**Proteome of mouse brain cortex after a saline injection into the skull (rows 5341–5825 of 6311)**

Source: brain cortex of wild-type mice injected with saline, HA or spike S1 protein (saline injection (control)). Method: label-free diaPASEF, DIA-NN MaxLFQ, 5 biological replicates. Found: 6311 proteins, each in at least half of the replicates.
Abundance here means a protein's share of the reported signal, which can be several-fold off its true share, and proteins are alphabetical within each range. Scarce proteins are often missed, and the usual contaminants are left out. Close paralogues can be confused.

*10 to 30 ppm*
gene	name
Aass	Alpha-aminoadipic semialdehyde synthase, mitochondrial
Abcc8	ATP-binding cassette, sub-family C (CFTR/MRP), member 8
Acap3	ArfGAP with coiled-coil, ankyrin repeat and PH domains 3
Adck1	AarF domain-containing protein kinase 1
Aif1	Allograft inflammatory factor 1
Anapc1	Anaphase-promoting complex subunit 1
Ap3m1	AP-3 complex subunit mu-1
Atg12	Ubiquitin-like protein ATG12
Atp8a2	Phospholipid-transporting ATPase IB
Atxn1l	Ataxin-1-like
Brd2	Bromodomain-containing protein 2
Carmil3	Capping protein, Arp2/3 and myosin-I linker protein 3
Casp9	Caspase-9
Ccdc167	Coiled-coil domain-containing protein 167
Cdc34	Ubiquitin-conjugating enzyme E2 R1
Cdh20	Cadherin-20
Chkb	Choline/ethanolamine kinase
Cog5	Conserved oligomeric Golgi complex subunit 5
Cpsf3	Cleavage and polyadenylation specificity factor subunit 3
Cryl1	Lambda-crystallin homolog
Csmd2	CUB and Sushi multiple domains 2
Ctr9	RNA polymerase-associated protein CTR9 homolog
Cul9	Cullin-9
Ddc	Aromatic-L-amino-acid decarboxylase
Dnajc12	DnaJ homolog subfamily C member 12
Dock1	Dedicator of cytokinesis protein 1
Dop1a	Protein DOP1A
Dpm1	Dolichol-phosphate mannosyltransferase subunit 1
Dvl1	Segment polarity protein dishevelled homolog DVL-1
E2f4	Transcription factor E2F4
Enpp2	Autotaxin
Exosc4	Exosome complex component RRP41
Far1	Fatty acyl-CoA reductase 1
Fhod3	FH1/FH2 domain-containing protein 3
Fpgt	Fucose-1-phosphate guanylyltransferase
Fv1	Friend virus susceptibility protein 1
Fyco1	FYVE and coiled-coil domain-containing protein 1
Gfra1	GDNF family receptor alpha-1
Gorasp1	Golgi reassembly-stacking protein 1
Gtf2e1	General transcription factor IIE subunit 1
Gtf3c3	General transcription factor IIIC, polypeptide 3
H2-T23	H-2 class I histocompatibility antigen, D-37 alpha chain
Hars2	Histidine--tRNA ligase, mitochondrial
Hyi	Putative hydroxypyruvate isomerase
Igfbp7	Insulin-like growth factor-binding protein 7
Ighg3	Immunoglobulin heavy constant gamma 3
Isg15	Ubiquitin-like protein ISG15
Kdsr	3-ketodihydrosphingosine reductase
Kif13b	Kinesin family member 13B
Kifbp	KIF-binding protein
Kifc3	Kinesin-like protein KIFC3
Lbh	Protein LBH
Letmd1	LETM1 domain-containing protein 1
Lrch1	Leucine-rich repeat and calponin homology domain-containing protein 1
Man2b2	Epididymis-specific alpha-mannosidase
Map3k7	Mitogen-activated protein kinase kinase kinase 7
Mars2	Methionine--tRNA ligase, mitochondrial
Med17	Mediator of RNA polymerase II transcription subunit 17
Med28	Mediator of RNA polymerase II transcription subunit 28
Morf4l1	Mortality factor 4-like protein 1
Mrpl4	Large ribosomal subunit protein uL4m
Mrs2	Magnesium transporter MRS2 homolog, mitochondrial
Mydgf	Myeloid-derived growth factor
Myorg	Myogenesis-regulating glycosidase
Naa10	N-alpha-acetyltransferase 10
Nelfe	Negative elongation factor E
Nfkb1	Nuclear factor NF-kappa-B p105 subunit
Nlrc5	Protein NLRC5
Nol8	Nucleolar protein 8
Osbp2	Oxysterol-binding protein 2
Paxbp1	PAX3- and PAX7-binding protein 1
Pbrm1	Protein polybromo-1
Pcdhga7	Protocadherin gamma subfamily A, 7
Pld2	Phospholipase D2
Plekhb2	Pleckstrin homology domain-containing family B member 2
Plxdc2	Plexin domain-containing protein 2
Pnpla6	Patatin-like phospholipase domain-containing protein 6
Polr1d	DNA-directed RNA polymerases I and III subunit RPAC2
Ptpn2	Tyrosine-protein phosphatase non-receptor type 2
Ptrh1	Probable peptidyl-tRNA hydrolase
Rab11fip4	Rab11 family-interacting protein 4
Rab33a	Ras-related protein Rab-33A
Rasgrp1	RAS guanyl-releasing protein 1
Rcor3	REST corepressor 3
Rcsd1	CapZ-interacting protein
Rmdn2	Regulator of microtubule dynamics protein 2
Rnf168	E3 ubiquitin-protein ligase RNF168
Rnf31	E3 ubiquitin-protein ligase RNF31
Rpa1	Replication protein A 70 kDa DNA-binding subunit
Rpap1	RNA polymerase II-associated protein 1
Rpl29	Large ribosomal subunit protein eL29
Sdhaf4	Succinate dehydrogenase assembly factor 4, mitochondrial
Sema4b	Semaphorin-4B
Smug1	Single-strand selective monofunctional uracil DNA glycosylase
Snx13	Sorting nexin-13
Spta1	Spectrin alpha chain, erythrocytic 1
Srprb	Signal recognition particle receptor subunit beta
Sun2	SUN domain-containing protein 2
Tbcd	Tubulin-specific chaperone D
Tbrg4	FAST kinase domain-containing protein 4
Traf3ip1	TRAF3-interacting protein 1
Trappc2l	Trafficking protein particle complex subunit 2-like protein
Tspoap1	Peripheral-type benzodiazepine receptor-associated protein 1
Ube3b	Ubiquitin-protein ligase E3B
Ubxn2a	UBX domain-containing protein 2A
Ulk1	Serine/threonine-protein kinase ULK1
Uvrag	UV radiation resistance-associated protein
Xrcc1	DNA repair protein XRCC1
Zfand5	AN1-type zinc finger protein 5
Zfand6	AN1-type zinc finger protein 6

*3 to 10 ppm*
gene	name
Abca9	ATP-binding cassette sub-family A member 9
Abcb9	ABC-type oligopeptide transporter ABCB9
Abcd2	ATP-binding cassette sub-family D member 2
Abhd4	(Lyso)-N-acylphosphatidylethanolamine lipase
Abi3	ABI gene family member 3
Acox3	Peroxisomal acyl-coenzyme A oxidase 3
Acp6	Lysophosphatidic acid phosphatase type 6
Acsf3	Malonate--CoA ligase ACSF3, mitochondrial
Actmap	Actin maturation protease
Acvr1b	Activin receptor type-1B
Adcy3	Adenylate cyclase type 3
Adgre5	Adhesion G protein-coupled receptor E5
Ahi1	Jouberin
Aida	Axin interactor, dorsalization-associated protein
Aifm2	Ferroptosis suppressor protein 1
Amacr	Alpha-methylacyl-CoA racemase
Ambra1	Activating molecule in BECN1-regulated autophagy protein 1
Amd2/Amd1	S-adenosylmethionine decarboxylase proenzyme 2
Anapc2	Anaphase-promoting complex subunit 2
Anapc5	Anaphase-promoting complex subunit 5
Ankh	Mineralization regulator ANKH
Ankhd1	Ankyrin repeat and KH domain-containing 1
Ankrd29	Ankyrin repeat domain 29
Ano3	Anoctamin-3
Aoc3	Amine oxidase [copper-containing] 3
Aox1	Aldehyde oxidase 1
Ap3b1	AP-3 complex subunit beta-1
Ap3s1	AP-3 complex subunit sigma-1
Arhgap31	Rho GTPase-activating protein 31
Arhgef25	Rho guanine nucleotide exchange factor 25
Armcx2	Armadillo repeat-containing X-linked protein 2
Arnt2	Aryl hydrocarbon receptor nuclear translocator 2
Atf7ip	Activating transcription factor 7-interacting protein 1
B2m	Beta-2-microglobulin
Bmp2k	BMP-2-inducible protein kinase
Bpgm	Bisphosphoglycerate mutase
Bpifb9a	Vomeromodulin
Brcc3	Lys-63-specific deubiquitinase BRCC36
Brox	BRO1 domain-containing protein BROX
Bzw2	eIF5-mimic protein 1
Camk2n2	Calcium/calmodulin-dependent protein kinase II inhibitor 2
Cavin3	Caveolae-associated protein 3
Cblb	E3 ubiquitin-protein ligase CBL-B
Cby1	Protein chibby homolog 1
Ccdc120	Coiled-coil domain-containing protein 120
Ccdc134	Coiled-coil domain-containing protein 134
Ccdc141	Coiled-coil domain-containing protein 141
Ccdc28b	Coiled-coil domain-containing protein 28B
Ccdc92b	Coiled-coil domain-containing 92B
Ccp110	Centriolar coiled-coil protein of 110 kDa
Ccser2	Serine-rich coiled-coil domain-containing protein 2
Cd14	Monocyte differentiation antigen CD14
Cd151	CD151 antigen
Cdc23	Cell division cycle protein 23 homolog
Cdc73	Parafibromin
Cdh19	Cadherin 19, type 2
Cdk19	Cyclin-dependent kinase 19
Chst1	Carbohydrate sulfotransferase 1
Cib1	Calcium and integrin-binding protein 1
Cibar1	CBY1-interacting BAR domain-containing protein 1
Cluap1	Clusterin-associated protein 1
Cnot4	CCR4-NOT transcription complex subunit 4
Cnot9	CCR4-NOT transcription complex subunit 9
Cntn6	Contactin-6
Cog4	Conserved oligomeric Golgi complex subunit 4
Col18a1	Collagen alpha-1(XVIII) chain
Copz1	Coatomer subunit zeta-1
Coq8a	Atypical kinase COQ8A, mitochondrial
Cp	Ceruloplasmin
Cpne3	Copine-3
Csk	Tyrosine-protein kinase CSK
Csnk1e	Casein kinase I isoform epsilon
Cspp1	Centrosome and spindle pole associated protein 1
Cstf1	Cleavage stimulation factor subunit 1
Ctdsp1	Carboxy-terminal domain RNA polymerase II polypeptide A small phosphatase 1
Ctps2	CTP synthase 2
Cyb5r4	Cytochrome b5 reductase 4
Dab1	Disabled homolog 1
Dcaf5	DDB1- and CUL4-associated factor 5
Dchs1	Protocadherin-16
Dcp1b	mRNA-decapping enzyme 1B
Dennd5b	DENN domain-containing protein 5B
Derpc	Decreased expression in renal and prostate cancer protein
Dgkq	Diacylglycerol kinase theta
Dhcr7	7-dehydrocholesterol reductase
Dhdh	Trans-1,2-dihydrobenzene-1,2-diol dehydrogenase
Dhx29	ATP-dependent RNA helicase DHX29
Dkc1	H/ACA ribonucleoprotein complex subunit DKC1
Dlc1	Rho GTPase-activating protein 7
Dmac2	Distal membrane-arm assembly complex protein 2
Dmap1	DNA methyltransferase 1-associated protein 1
Dnph1	5-hydroxymethyl-dUMP N-hydrolase
Dock10	Dedicator of cytokinesis protein 10
Dop1b	Protein DOP1B
Dpm3	Dolichol-phosphate mannosyltransferase subunit 3
Dusp23	Dual specificity protein phosphatase 23
Dvl3	Segment polarity protein dishevelled homolog DVL-3
Dynlt3	Dynein light chain Tctex-type 3
Eef1akmt1	EEF1A lysine methyltransferase 1
Egln1	Egl nine homolog 1
Emc3	ER membrane protein complex subunit 3
Fadd	FAS-associated death domain protein
Fam151b	Protein FAM151B
Fbxo21	F-box only protein 21
Fez2	Fasciculation and elongation protein zeta-2
Fgb	Fibrinogen beta chain
Fgd6	FYVE, RhoGEF and PH domain-containing protein 6
Fgfr1	Fibroblast growth factor receptor 1
Fgg	Fibrinogen gamma chain
Fig4	Polyphosphoinositide phosphatase
Filip1	Filamin-A-interacting protein 1
Gab2	GRB2-associated-binding protein 2
Gale	UDP-glucose 4-epimerase
Galnt17	Polypeptide N-acetylgalactosaminyltransferase 17
Gatb	Glutamyl-tRNA(Gln) amidotransferase subunit B, mitochondrial
Gba1	Lysosomal acid glucosylceramidase
Get4	Golgi to ER traffic protein 4 homolog
Ggact	Gamma-glutamylaminecyclotransferase
Ggct	Gamma-glutamylcyclotransferase
Gjc2	Gap junction gamma-2 protein
Gmeb2	Glucocorticoid modulatory element-binding protein 2
Gmppa	Mannose-1-phosphate guanylyltransferase regulatory subunit alpha
Gnptg	N-acetylglucosamine-1-phosphotransferase subunit gamma
Golt1b	Vesicle transport protein GOT1B
Gpalpp1	GPALPP motifs-containing protein 1
Gpbp1	Vasculin
Gpcpd1	Glycerophosphocholine phosphodiesterase GPCPD1
Gpr37	Prosaposin receptor GPR37
Grwd1	Glutamate-rich WD repeat-containing protein 1
Gstt1	Glutathione S-transferase theta-1
Gtf3c2	General transcription factor 3C polypeptide 2
Gtpbp3	5-taurinomethyluridine-[tRNA] synthase subunit GTPB3, mitochondrial
Hdac1	Histone deacetylase 1
Heatr5b	HEAT repeat-containing protein 5B
Hgh1	Protein HGH1 homolog
Hikeshi	Protein Hikeshi
Homer3	Homer protein homolog 3
Icam1	Intercellular adhesion molecule 1
Iffo1	Non-homologous end joining factor IFFO1
Ifngr1	Interferon gamma receptor 1
Iftap	Intraflagellar transport-associated protein
Igf1r	Insulin-like growth factor 1 receptor
Igsf3	Immunoglobulin superfamily member 3
Ing4	Inhibitor of growth protein 4
Inka2	PAK4-inhibitor INKA2
Ip6k1	Inositol hexakisphosphate kinase 1
Iqcb1	IQ calmodulin-binding motif-containing protein 1
Irs1	Insulin receptor substrate 1
Itga5	Integrin alpha-5
Itgb3	Integrin beta-3
Itm2a	Integral membrane protein 2A
Kank2	KN motif and ankyrin repeat domain-containing protein 2
Kbtbd2	Kelch repeat and BTB domain-containing protein 2
Kcnh5	Voltage-gated delayed rectifier potassium channel KCNH5
Kctd2	BTB/POZ domain-containing protein KCTD2
Kctd4	BTB/POZ domain-containing protein KCTD4
Kctd5	BTB/POZ domain-containing protein KCTD5
Kmt2d	Histone-lysine N-methyltransferase 2D
Kri1	Protein KRI1 homolog
Krit1	Krev interaction trapped protein 1
Lig3	DNA ligase 3
Lims1	LIM and senescent cell antigen-like-containing domain protein 1
Lmln	Leishmanolysin-like peptidase
Lrba	Lipopolysaccharide-responsive and beige-like anchor protein
Lrch2	Leucine-rich repeat and calponin homology domain-containing protein 2
Lrp4	Low-density lipoprotein receptor-related protein 4
Lrp8	Low-density lipoprotein receptor-related protein 8
Lrrc4	Leucine-rich repeat-containing protein 4
Lrrk2	Leucine-rich repeat serine/threonine-protein kinase 2
Lyar	Cell growth-regulating nucleolar protein
Maged1	Melanoma-associated antigen D1
Magoh/Magohb	Protein mago nashi homolog
Man2a2	Alpha-mannosidase 2x
Man2b1	Lysosomal alpha-mannosidase
Map4k2	Mitogen-activated protein kinase kinase kinase kinase 2
Mapk14	Mitogen-activated protein kinase 14
Mctp1	Multiple C2 and transmembrane domain-containing protein 1
Med8	Mediator of RNA polymerase II transcription subunit 8
Memo1	Protein MEMO1
Mettl16	RNA N(6)-adenosine-methyltransferase METTL16
Mettl3	N(6)-adenosine-methyltransferase catalytic subunit METTL3
Mindy2	Ubiquitin carboxyl-terminal hydrolase MINDY-2
Mipep	Mitochondrial intermediate peptidase
Mkrn1	E3 ubiquitin-protein ligase makorin-1
Mre11	Double-strand break repair protein MRE11
Mrpl10	Large ribosomal subunit protein uL10m
Mrpl15	Large ribosomal subunit protein uL15m
Mrpl23	Large ribosomal subunit protein uL23m
Mrpl24	Large ribosomal subunit protein uL24m
Mrpl3	Large ribosomal subunit protein uL3m
Mrpl37	Large ribosomal subunit protein mL37
Msh2	DNA mismatch repair protein Msh2
Mtif2	Translation initiation factor IF-2, mitochondrial
Mtrex	Exosome RNA helicase MTR4
N4bp1	NEDD4-binding protein 1
Naa20	N-alpha-acetyltransferase 20
Naa35	N-alpha-acetyltransferase 35, NatC auxiliary subunit
Ncbp1	Nuclear cap-binding protein subunit 1
Ncoa2	Nuclear receptor coactivator 2
Nes	Nestin
Neurod2	Neurogenic differentiation factor 2
Nipsnap3b	Protein NipSnap homolog 3B
Nmd3	60S ribosomal export protein NMD3
Nop14	Nucleolar protein 14
Npepl1	Probable aminopeptidase NPEPL1
Npm3	Nucleoplasmin-3
Npy	Pro-neuropeptide Y
Nrbp2	Nuclear receptor-binding protein 2
Nsd3	Histone-lysine N-methyltransferase NSD3
Nt5c1a	Cytosolic 5'-nucleotidase 1A
Nt5c2	Cytosolic purine 5'-nucleotidase
Nudt2	Bis(5'-nucleosyl)-tetraphosphatase [asymmetrical]
Nudt8	Mitochondrial coenzyme A diphosphatase NUDT8
Nup160	Nuclear pore complex protein Nup160
Nup42	Nucleoporin NUP42
Nvl	Nuclear valosin-containing protein-like
Ocln	Occludin
Odr4	Protein odr-4 homolog
Ogfod1	Prolyl 3-hydroxylase OGFOD1
Osbpl2	Oxysterol-binding protein-related protein 2
P0C913	Overexpressed in colon carcinoma 1 protein homolog
P2ry12	P2Y purinoceptor 12
Pcdh8	Protocadherin-8
Pcf11	Pre-mRNA cleavage complex 2 protein Pcf11
Pdcl3	Phosducin-like protein 3
Pde8b	High affinity cAMP-specific and IBMX-insensitive 3',5'-cyclic phosphodiesterase 8B
Pdgfrb	Platelet-derived growth factor receptor beta
Pdlim2	PDZ and LIM domain protein 2
Pdzd4	PDZ domain-containing protein 4
Pelp1	Proline-, glutamic acid- and leucine-rich protein 1
Phactr4	Phosphatase and actin regulator 4
Phf6	PHD finger protein 6
Phka2	Phosphorylase b kinase regulatory subunit alpha, liver isoform
Pik3c2a	Phosphatidylinositol 4-phosphate 3-kinase C2 domain-containing subunit alpha
Pla2g15	Lysosomal phospholipase A and acyltransferase
Pla2g4e	Cytosolic phospholipase A2 epsilon
Plekha1	Pleckstrin homology domain-containing family A member 1
Plekha7	Pleckstrin homology domain-containing family A member 7
Plin4	Perilipin-4
Plppr2	Phospholipid phosphatase-related protein type 2
Pomgnt2	Protein O-linked-mannose beta-1,4-N-acetylglucosaminyltransferase 2
Pomp	Proteasome maturation protein
Postn	Periostin
Ppfibp1	Liprin-beta-1
Ppp4c	Serine/threonine-protein phosphatase 4 catalytic subunit
Ppp4r2	Serine/threonine-protein phosphatase 4 regulatory subunit 2
Prcp	Lysosomal Pro-X carboxypeptidase
Prkg2	cGMP-dependent protein kinase 2
PSEN1	Presenilin-1
Psmb10	Proteasome subunit beta type-10
Ptgs1	Prostaglandin G/H synthase 1
Ptprf	Receptor-type tyrosine-protein phosphatase F
Q9CRC3	UPF0235 protein C15orf40 homolog
QNG1	Queuosine 5'-phosphate N-glycosylase/hydrolase
Qrsl1	Glutamyl-tRNA(Gln) amidotransferase subunit A, mitochondrial
R3hcc1l	Coiled-coil domain-containing protein R3HCC1L
Rab11fip3	Rab11 family-interacting protein 3
Rab4a	Ras-related protein Rab-4A
Rabepk	Rab9 effector protein with kelch motifs
Rai14	Ankycorbin
Ralyl	RNA-binding Raly-like protein
Rasgrp2	RAS guanyl-releasing protein 2
Rassf2	Ras association domain-containing protein 2
Rbm15b	Putative RNA-binding protein 15B
Rer1	Protein RER1
Rmc1	Regulator of MON1-CCZ1 complex
Rmdn1	Regulator of microtubule dynamics protein 1
Rnf170	E3 ubiquitin-protein ligase RNF170
rp9	Retinitis pigmentosa 9 protein homolog
Rprd2	Regulation of nuclear pre-mRNA domain-containing protein 2
Rps27l	Small ribosomal subunit protein eS27-like
Rps6ka3	Ribosomal protein S6 kinase alpha-3
Rrp12	RRP12-like protein
Rsrc1	Serine/Arginine-related protein 53
Rtf1	RNA polymerase-associated protein RTF1 homolog
Rtl8b	CAAX box 1 homolog A (Human)
Rwdd2a	RWD domain-containing protein 2A
Sanbr	SANT and BTB domain regulator of class switch recombination
Scrn2	Secernin-2
Sec11c	Signal peptidase complex catalytic subunit SEC11C
Sec23b	Protein transport protein Sec23B
Serac1	Protein SERAC1
Serpinb8	Serpin B8
Serpinb9	Leukocyte elastase inhibitor
Sh3bp5	SH3 domain-binding protein 5
Sh3rf3	E3 ubiquitin-protein ligase SH3RF3
Shf	SH2 domain-containing adapter protein F
Shroom1	Protein Shroom1
Slc14a1	Urea transporter 1
Slc4a1ap	Solute carrier family 4 (anion exchanger), member 1, adaptor protein
Slit1	Slit homolog 1 protein
Slitrk3	SLIT and NTRK-like protein 3
Smad4	Mothers against decapentaplegic homolog 4
Smyd3	Histone-lysine N-methyltransferase SMYD3
Snf8	Vacuolar-sorting protein SNF8
Snx11	Sorting nexin-11
Snx18	Sorting nexin-18
Snx25	Sorting nexin-25
Sorcs1	VPS10 domain-containing receptor SorCS1
Spats2l	SPATS2-like protein
Sppl2b	Signal peptide peptidase-like 2B
Sqor	Sulfide:quinone oxidoreductase, mitochondrial
Srek1	Splicing regulatory glutamine/lysine-rich protein 1
Srpra	Signal recognition particle receptor subunit alpha
Ssx2ip	Afadin- and alpha-actinin-binding protein
St3gal5	Lactosylceramide alpha-2,3-sialyltransferase
Stambpl1	AMSH-like protease
Stat3	Signal transducer and activator of transcription 3
Stk3	Serine/threonine-protein kinase 3
Strip2	Striatin-interacting proteins 2
Sts	Steryl-sulfatase
Stum	Protein stum homolog
Stx2	Syntaxin-2
Supt16h	FACT complex subunit SPT16
Sympk	Symplekin
Sytl2	Synaptotagmin-like protein 2
Tab3	TGF-beta-activated kinase 1 and MAP3K7-binding protein 3
Taf7	Transcription initiation factor TFIID subunit 7
Tango2	Transport and Golgi organization 2 homolog
Tbc1d19	TBC1 domain family, member 19
Tbc1d25	TBC1 domain family member 25
Tbl1x	F-box-like/WD repeat-containing protein TBL1X
Tfcp2	Alpha-globin transcription factor CP2
Thoc5	THO complex subunit 5 homolog
Thoc6	THO complex subunit 6 homolog
Timm21	Mitochondrial import inner membrane translocase subunit Tim21
Tmem120a	Transmembrane protein 120A
Tmem200a	Transmembrane protein 200A
Tmem222	Transmembrane protein 222
Tmem263	Transmembrane protein 263
Tmppe	Transmembrane protein with metallophosphoesterase domain
Tmsb10	Thymosin beta-10
Tnk2	Activated CDC42 kinase 1
Tns2	Tensin-2
Tomm7	Mitochondrial import receptor subunit TOM7 homolog
Tpgs2	Tubulin polyglutamylase complex subunit 2
Trappc2	Trafficking protein particle complex subunit 2
Trim44	Tripartite motif-containing protein 44
Trmt1	tRNA (guanine(26)-N(2))-dimethyltransferase
Trrap	Transformation/transcription domain-associated protein
Tsen34	tRNA-splicing endonuclease subunit Sen34
Ttbk2	Tau-tubulin kinase 2
Ttyh2	Protein tweety homolog 2
Tub	Tubby protein
Tubgcp4	Gamma-tubulin complex component 4
Uaca	Uveal autoantigen with coiled-coil domains and ankyrin repeats
Uap1	UDP-N-acetylhexosamine pyrophosphorylase
Uimc1	BRCA1-A complex subunit RAP80
Ulk2	Serine/threonine-protein kinase ULK2
Umad1	UMAP1-MVP12-associated (UMA) domain-containing 1
Unc5a	Netrin receptor UNC5A
Unc80	Protein unc-80 homolog
Uqcc1	Ubiquinol-cytochrome c reductase complex assembly factor 1
Uri1	Unconventional prefoldin RPB5 interactor
Usp54	Ubiquitin carboxyl-terminal hydrolase 54
Usp6nl	USP6 N-terminal-like protein
Utp14a	U3 small nucleolar RNA-associated protein 14 homolog A
Uxs1	UDP-glucuronic acid decarboxylase 1
Vxn	Vexin
Wars2	Tryptophan--tRNA ligase, mitochondrial
Wbp4	WW domain-binding protein 4
Wdr70	WD repeat-containing protein 70
Xpnpep3	Xaa-Pro aminopeptidase 3
Yipf6	Protein YIPF6
Yrdc	Threonylcarbamoyl-AMP synthase
Ythdc2	3'-5' RNA helicase YTHDC2
Zbtb18	Zinc finger and BTB domain-containing protein 18
Zbtb20	Zinc finger and BTB domain-containing protein 20
Zdhhc17	Palmitoyltransferase ZDHHC17
Zgpat	Zinc finger CCCH-type with G patch domain-containing protein
Zhx1	Zinc fingers and homeoboxes protein 1
Zmiz2	Zinc finger MIZ domain-containing protein 2
Znf385a	Zinc finger protein 385A
Zrsr2-ps1	U2 small nuclear ribonucleoprotein auxiliary factor 35 kDa subunit-related protein 2-like
Zyg11b	Protein zyg-11 homolog B